GPT2, alanine transaminase in Felis catus

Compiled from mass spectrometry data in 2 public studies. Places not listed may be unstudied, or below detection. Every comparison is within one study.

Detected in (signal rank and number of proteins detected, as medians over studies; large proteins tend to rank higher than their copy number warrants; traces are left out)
- renal cortex; no. 360 of 2600 (1 study)
- renal medulla; no. 750 of 2400 (1 study)
- oocytes; no. 1300 of 3200 (1 study)